## Drosophila melanogaster testes: germline Dnaaf4 knockdown versus control RNAi line

Dnaaf4 (CG14921, the fly homologue of DYX1C1) is a dynein axonemal assembly factor, a co-chaperone thought to work with Dnaaf6 in an R2TP-like complex. The complex helps assemble axonemal dynein motors in the cytoplasm before they are carried into cilia and flagella. In flies, Dnaaf4 is made only in cells with motile cilia, chordotonal neurons and developing sperm. Here it was knocked down in the male germline with Bam-Gal4 and compared with a control line of the same KK RNAi background, using label-free proteomics of whole testes.

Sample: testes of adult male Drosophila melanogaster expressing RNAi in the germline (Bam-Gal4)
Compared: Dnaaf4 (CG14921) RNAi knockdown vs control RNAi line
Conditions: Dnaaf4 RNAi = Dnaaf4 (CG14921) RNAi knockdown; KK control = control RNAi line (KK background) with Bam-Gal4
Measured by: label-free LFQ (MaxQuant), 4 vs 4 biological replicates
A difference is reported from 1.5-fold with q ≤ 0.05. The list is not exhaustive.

Of 5497 proteins compared, none was higher and 2 lower in “Dnaaf4 RNAi” than in “KK control”.

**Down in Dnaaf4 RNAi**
Gene name,Accession,Protein,Fold,q
Dnaaf4,Q9VKJ5,Dynein axonemal assembly factor 4,100-fold,0.005
Dmel\CG15128,A1ZBP5,FI19322p1,22-fold,0.01

Besides Dnaaf4 itself, the clearest loss is CG15128, a relative of TTC25, a component of the outer dynein arm docking complex. This fits poorer assembly or stability of flagellar dynein arms in the developing sperm. Large fold changes can arise where a protein falls below detection and its value was filled in at the low end.